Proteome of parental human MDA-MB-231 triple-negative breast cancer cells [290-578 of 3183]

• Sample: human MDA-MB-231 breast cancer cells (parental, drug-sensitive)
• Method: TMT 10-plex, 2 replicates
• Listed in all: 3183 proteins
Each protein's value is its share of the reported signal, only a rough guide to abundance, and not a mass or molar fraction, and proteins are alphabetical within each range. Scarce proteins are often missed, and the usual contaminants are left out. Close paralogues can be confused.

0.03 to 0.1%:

| gene | protein |
| --- | --- |
| ACTR3 | Actin-related protein 3 |
| ADH5 | Alcohol dehydrogenase class-3 |
| ADK | Adenosine kinase |
| ADSL | Adenylosuccinate lyase |
| AMPD2 | AMP deaminase 2 |
| AP3D1 | AP-3 complex subunit delta-1 |
| ARGLU1 | Arginine and glutamate-rich protein 1 |
| ARHGAP18 | Rho GTPase-activating protein 18 |
| ARL6IP5 | PRA1 family protein 3 |
| ASPH | Aspartyl/asparaginyl beta-hydroxylase |
| ATIC | Bifunctional purine biosynthesis protein ATIC |
| ATOX1 | Copper transport protein ATOX1 |
| ATP2A2 | Sarcoplasmic/endoplasmic reticulum calcium ATPase 2 |
| ATP4A | Potassium-transporting ATPase alpha chain 1 |
| ATP5F1C | ATP synthase F(1) complex subunit gamma, mitochondrial |
| BCAR1 | Breast cancer anti-estrogen resistance protein 1 |
| BOP1 | Ribosome biogenesis protein BOP1 |
| BSG | Basigin |
| CAND1 | Cullin-associated NEDD8-dissociated protein 1 |
| CAPZA1 | F-actin-capping protein subunit alpha-1 |
| CAVIN2 | Caveolae-associated protein 2 |
| CAVIN3 | Caveolae-associated protein 3 |
| CBR1 | Carbonyl reductase [NADPH] 1 |
| CCDC86 | Coiled-coil domain-containing protein 86 |
| CCDC9B | Coiled-coil domain-containing protein 9B |
| CCNDBP1 | Cyclin-D1-binding protein 1 |
| CCT7 | T-complex protein 1 subunit eta |
| CD74 | HLA class II histocompatibility antigen gamma chain |
| CDC42 | Cell division control protein 42 homolog |
| CDC5L | Cell division cycle 5-like protein |
| CEP170 | Centrosomal protein of 170 kDa |
| CIAO2B | Cytosolic iron-sulfur assembly component 2B |
| CKAP5 | Cytoskeleton-associated protein 5 |
| CLIP1 | CAP-Gly domain-containing linker protein 1 |
| CLSPN | Claspin |
| CNDP2 | Cytosolic non-specific dipeptidase |
| CNPY3 | Protein canopy homolog 3 |
| COLGALT1 | Procollagen galactosyltransferase 1 |
| COPB2 | Coatomer subunit beta' |
| COPG2 | Coatomer subunit gamma-2 |
| COTL1 | Coactosin-like protein |
| COX6B1 | Cytochrome c oxidase subunit 6B1 |
| CPSF6 | Cleavage and polyadenylation specificity factor subunit 6 |
| CSDE1 | Cold shock domain-containing protein E1 |
| CSE1L | Exportin-2 |
| CSRP1 | Cysteine and glycine-rich protein 1 |
| CSTB | Cystatin-B |
| CTTN | Src substrate cortactin |
| CUL4A | Cullin-4A |
| CYFIP1 | Cytoplasmic FMR1-interacting protein 1 |
| DARS1 | Aspartate--tRNA ligase, cytoplasmic |
| DCTN1 | Dynactin subunit 1 |
| DDT | D-dopachrome decarboxylase |
| DDX24 | ATP-dependent RNA helicase DDX24 |
| DDX39B | Spliceosome RNA helicase DDX39B |
| DENR | Density-regulated protein |
| DHX38 | Pre-mRNA-splicing factor ATP-dependent RNA helicase PRP16 |
| DIP2B | Disco-interacting protein 2 homolog B |
| DLGAP5 | Disks large-associated protein 5 |
| DNM1L | Dynamin-1-like protein |
| DNM2 | Dynamin-2 |
| DRAP1 | Dr1-associated corepressor |
| ECHS1 | Enoyl-CoA hydratase, mitochondrial |
| EEF1B2 | Elongation factor 1-beta |
| EFTUD2 | 116 kDa U5 small nuclear ribonucleoprotein component |
| EIF2S1 | Eukaryotic translation initiation factor 2 subunit 1 |
| EIF2S3 | Eukaryotic translation initiation factor 2 subunit 3 |
| EIF4A1 | Eukaryotic initiation factor 4A-I |
| EIF4A3 | Eukaryotic initiation factor 4A-III |
| EIF4E | Eukaryotic translation initiation factor 4E |
| EIF5 | Eukaryotic translation initiation factor 5 |
| ENO2 | Gamma-enolase |
| EPRS1 | Bifunctional glutamate/proline--tRNA ligase |
| ERCC6L | DNA excision repair protein ERCC-6-like |
| ESYT1 | Extended synaptotagmin-1 |
| EZR | Ezrin |
| FAF2 | FAS-associated factor 2 |
| FAM114A2 | Protein FAM114A2 |
| FASN | Fatty acid synthase |
| FKBP4 | Peptidyl-prolyl cis-trans isomerase FKBP4 |
| FKBP9 | Peptidyl-prolyl cis-trans isomerase FKBP9 |
| FRG1 | Protein FRG1 |
| FUS | RNA-binding protein FUS |
| G3BP1 | Ras GTPase-activating protein-binding protein 1 |
| GANAB | Neutral alpha-glucosidase AB |
| GGCT | Gamma-glutamylcyclotransferase |
| GLB1 | Beta-galactosidase |
| GLG1 | Golgi apparatus protein 1 |
| GLS | Glutaminase kidney isoform, mitochondrial |
| GMFB | Glia maturation factor beta |
| GMPS | GMP synthase [glutamine-hydrolyzing] |
| GPS1 | COP9 signalosome complex subunit 1 |
| GSTM3 | Glutathione S-transferase Mu 3 |
| GTPBP4 | GTP-binding protein 4 |
| H2AC18 | Histone H2A type 2-A |
| HADH | Hydroxyacyl-coenzyme A dehydrogenase, mitochondrial |
| HADHA | Trifunctional enzyme subunit alpha, mitochondrial |
| HDLBP | Vigilin |
| HECTD1 | E3 ubiquitin-protein ligase HECTD1 |
| HIBADH | 3-hydroxyisobutyrate dehydrogenase, mitochondrial |
| HIRIP3 | HIRA-interacting protein 3 |
| HK1 | Hexokinase-1 |
| HM13 | Signal peptide peptidase |
| HMGB3 | High mobility group protein B3 |
| HMGN1 | Non-histone chromosomal protein HMG-14 |
| HNRNPA2B1 | Heterogeneous nuclear ribonucleoproteins A2/B1 |
| HNRNPA3 | Heterogeneous nuclear ribonucleoprotein A3 |
| HNRNPDL | Heterogeneous nuclear ribonucleoprotein D-like |
| HNRNPF | Heterogeneous nuclear ribonucleoprotein F |
| HNRNPUL1 | Heterogeneous nuclear ribonucleoprotein U-like protein 1 |
| HOOK3 | Protein Hook homolog 3 |
| HPCAL1 | Hippocalcin-like protein 1 |
| HPRT1 | Hypoxanthine-guanine phosphoribosyltransferase |
| HSPD1 | 60 kDa heat shock protein, mitochondrial |
| HSPH1 | Heat shock protein 105 kDa |
| HYOU1 | Hypoxia up-regulated protein 1 |
| IARS1 | Isoleucine--tRNA ligase, cytoplasmic |
| IFI16 | Gamma-interferon-inducible protein 16 |
| IPO7 | Importin-7 |
| IRGQ | Immunity-related GTPase family Q protein |
| ITGA6 | Integrin alpha-6 |
| KIF23 | Kinesin-like protein KIF23 |
| KIF4A | Chromosome-associated kinesin KIF4A |
| KIFC1 | Kinesin-like protein KIFC1 |
| KLC2 | Kinesin light chain 2 |
| KPNB1 | Importin subunit beta-1 |
| KRT19 | Keratin, type I cytoskeletal 19 |
| KRT8 | Keratin, type II cytoskeletal 8 |
| KYAT3 | Kynurenine--oxoglutarate transaminase 3 |
| LARS1 | Leucine--tRNA ligase, cytoplasmic |
| LSM4 | U6 snRNA-associated Sm-like protein LSm4 |
| LUC7L2 | Putative RNA-binding protein Luc7-like 2 |
| MAP2K2 | Dual specificity mitogen-activated protein kinase kinase 2 |
| MAP7D3 | MAP7 domain-containing protein 3 |
| MAT2A | S-adenosylmethionine synthase isoform type-2 |
| MLEC | Malectin |
| MRPL11 | Large ribosomal subunit protein uL11m |
| MTREX | Exosome RNA helicase MTR4 |
| NAA10 | N-alpha-acetyltransferase 10 |
| NACA | Nascent polypeptide-associated complex subunit alpha, muscle-specific form |
| NANS | N-acetylneuraminate-9-phosphate synthase |
| NAP1L4 | Nucleosome assembly protein 1-like 4 |
| NCAPD2 | Condensin complex subunit 1 |
| NCAPH | Condensin complex subunit 2 |
| NDUFA5 | NADH dehydrogenase [ubiquinone] 1 alpha subcomplex subunit 5 |
| NDUFB7 | NADH dehydrogenase [ubiquinone] 1 beta subcomplex subunit 7 |
| NMT1 | Glycylpeptide N-tetradecanoyltransferase 1 |
| NNT | NAD(P) transhydrogenase, mitochondrial |
| NPM1 | Nucleophosmin |
| NR3C1 | Glucocorticoid receptor |
| NSF | Vesicle-fusing ATPase |
| NSUN2 | RNA cytosine C(5)-methyltransferase NSUN2 |
| NUDT9 | ADP-ribose pyrophosphatase, mitochondrial |
| NUP153 | Nuclear pore complex protein Nup153 |
| NUP88 | Nuclear pore complex protein Nup88 |
| OLA1 | Obg-like ATPase 1 |
| PAICS | Bifunctional phosphoribosylaminoimidazole carboxylase/phosphoribosylaminoimidazole succinocarboxamide synthetase |
| PAPSS1 | Bifunctional 3'-phosphoadenosine 5'-phosphosulfate synthase 1 |
| PARP1 | Poly [ADP-ribose] polymerase 1 |
| PAWR | PRKC apoptosis WT1 regulator protein |
| PCYT1A | Choline-phosphate cytidylyltransferase A |
| PDCD6IP | Programmed cell death 6-interacting protein |
| PDIA4 | Protein disulfide-isomerase A4 |
| PDS5A | Sister chromatid cohesion protein PDS5 homolog A |
| PGD | 6-phosphogluconate dehydrogenase, decarboxylating |
| PHAX | Phosphorylated adapter RNA export protein |
| PHPT1 | 14 kDa phosphohistidine phosphatase |
| PI4K2A | Phosphatidylinositol 4-kinase type 2-alpha |
| PPIE | Peptidyl-prolyl cis-trans isomerase E |
| PPP1R12A | Protein phosphatase 1 regulatory subunit 12A |
| PPP2R5D | Serine/threonine-protein phosphatase 2A 56 kDa regulatory subunit delta isoform |
| PPP6R3 | Serine/threonine-protein phosphatase 6 regulatory subunit 3 |
| PRDX3 | Thioredoxin-dependent peroxide reductase, mitochondrial |
| PRPF19 | Pre-mRNA-processing factor 19 |
| PRPF6 | Pre-mRNA-processing factor 6 |
| PRPF8 | Pre-mRNA-processing-splicing factor 8 |
| PSAP | Prosaposin |
| PSMA3 | Proteasome subunit alpha type-3 |
| PSMA5 | Proteasome subunit alpha type-5 |
| PSMA7 | Proteasome subunit alpha type-7 |
| PSMD2 | 26S proteasome non-ATPase regulatory subunit 2 |
| PSMD3 | 26S proteasome non-ATPase regulatory subunit 3 |
| PSMD4 | 26S proteasome non-ATPase regulatory subunit 4 |
| PSMD9 | 26S proteasome non-ATPase regulatory subunit 9 |
| PTMA | Prothymosin alpha |
| PXN | Paxillin |
| PYCR3 | Pyrroline-5-carboxylate reductase 3 |
| PYGL | Glycogen phosphorylase, liver form |
| RAB10 | Ras-related protein Rab-10 |
| RAB8A | Ras-related protein Rab-8A |
| RACK1 | Small ribosomal subunit protein RACK1 |
| RAD23B | UV excision repair protein RAD23 homolog B |
| RAI14 | Ankycorbin |
| RANGAP1 | Ran GTPase-activating protein 1 |
| RAP1B | Ras-related protein Rap-1b |
| RAPH1 | Ras-associated and pleckstrin homology domains-containing protein 1 |
| RBBP6 | E3 ubiquitin-protein ligase RBBP6 |
| RBM5 | RNA-binding protein 5 |
| RCN1 | Reticulocalbin-1 |
| RDX | Radixin |
| RFC4 | Replication factor C subunit 4 |
| RGS10 | Regulator of G-protein signaling 10 |
| RHOA | Transforming protein RhoA |
| RIF1 | Telomere-associated protein RIF1 |
| RMDN3 | Regulator of microtubule dynamics protein 3 |
| RNF213 | E3 ubiquitin-protein ligase RNF213 |
| RNH1 | Ribonuclease inhibitor |
| RPL24 | Large ribosomal subunit protein eL24 |
| RPL27A | Large ribosomal subunit protein uL15 |
| RPL3 | Large ribosomal subunit protein uL3 |
| RPL34 | Large ribosomal subunit protein eL34 |
| RPL36 | Large ribosomal subunit protein eL36 |
| RPL36A | Large ribosomal subunit protein eL42 |
| RPL4 | Large ribosomal subunit protein uL4 |
| RPS12 | Small ribosomal subunit protein eS12 |
| RPS18 | Small ribosomal subunit protein uS13 |
| RPS24 | Small ribosomal subunit protein eS24 |
| RPS4X | Small ribosomal subunit protein eS4, X isoform |
| RTCB | RNA-splicing ligase RtcB homolog |
| RWDD1 | RWD domain-containing protein 1 |
| S100A13 | Protein S100-A13 |
| S100A16 | Protein S100-A16 |
| SEC31A | Protein transport protein Sec31A |
| SEPTIN11 | Septin-11 |
| SERBP1 | SERPINE1 mRNA-binding protein 1 |
| SERPINB9 | Serpin B9 |
| SF3A1 | Splicing factor 3A subunit 1 |
| SF3B1 | Splicing factor 3B subunit 1 |
| SF3B3 | Splicing factor 3B subunit 3 |
| SGTA | Small glutamine-rich tetratricopeptide repeat-containing protein alpha |
| SIGMAR1 | Sigma non-opioid intracellular receptor 1 |
| SLC1A5 | Neutral amino acid transporter B(0) |
| SLC25A10 | Mitochondrial dicarboxylate carrier |
| SMC2 | Structural maintenance of chromosomes protein 2 |
| SMU1 | WD40 repeat-containing protein SMU1 |
| SON | Protein SON |
| SPART | Spartin |
| SRI | Sorcin |
| SRSF1 | Serine/arginine-rich splicing factor 1 |
| STAT1 | Signal transducer and activator of transcription 1-alpha/beta |
| SUPT5H | Transcription elongation factor SPT5 |
| SVIL | Supervillin |
| TACC1 | Transforming acidic coiled-coil-containing protein 1 |
| TACC2 | Transforming acidic coiled-coil-containing protein 2 |
| TAGLN | Transgelin |
| TAPBP | Tapasin |
| TARS1 | Threonine--tRNA ligase 1, cytoplasmic |
| TBCA | Tubulin-specific chaperone A |
| TBCB | Tubulin-folding cofactor B |
| TBL1XR1 | F-box-like/WD repeat-containing protein TBL1XR1 |
| TES | Testin |
| TGOLN2 | Trans-Golgi network integral membrane protein 2 |
| TIMM10 | Mitochondrial import inner membrane translocase subunit Tim10 |
| TJP1 | Tight junction protein 1 |
| TMF1 | TATA element modulatory factor |
| TOMM70 | Mitochondrial import receptor subunit TOM70 |
| TOP1 | DNA topoisomerase 1 |
| TOR1AIP1 | Torsin-1A-interacting protein 1 |
| TOR1AIP2 | Torsin-1A-interacting protein 2 |
| TPP2 | Tripeptidyl-peptidase 2 |
| TPT1 | Translationally-controlled tumor protein |
| TRAFD1 | TRAF-type zinc finger domain-containing protein 1 |
| TRIP10 | Cdc42-interacting protein 4 |
| TRIP11 | Thyroid receptor-interacting protein 11 |
| TRIP13 | Pachytene checkpoint protein 2 homolog |
| TRMT1 | tRNA (guanine(26)-N(2))-dimethyltransferase |
| TTC1 | Tetratricopeptide repeat protein 1 |
| TUBA4A | Tubulin alpha-4A chain |
| UACA | Uveal autoantigen with coiled-coil domains and ankyrin repeats |
| UBTF | Nucleolar transcription factor 1 |
| UNC45A | Protein unc-45 homolog A |
| USP47 | Ubiquitin carboxyl-terminal hydrolase 47 |
| USP9X | Ubiquitin carboxyl-terminal hydrolase 9X |
| UTP14A | U3 small nucleolar RNA-associated protein 14 homolog A |
| UTRN | Utrophin |
| VASP | Vasodilator-stimulated phosphoprotein |
| VAT1 | Synaptic vesicle membrane protein VAT-1 homolog |
| VPS4A | Vacuolar protein sorting-associated protein 4A |
| VPS53 | Vacuolar protein sorting-associated protein 53 homolog |
| WASHC3 | WASH complex subunit 3 |
| WDR44 | WD repeat-containing protein 44 |
| XPNPEP1 | Xaa-Pro aminopeptidase 1 |
| YBX1 | Y-box-binding protein 1 |
| YBX3 | Y-box-binding protein 3 |
| ZC3H14 | Zinc finger CCCH domain-containing protein 14 |
| ZNF185 | Zinc finger protein 185 |
| ZNF638 | Zinc finger protein 638 |
| ZPR1 | Zinc finger protein ZPR1 |
| ZYX | Zyxin |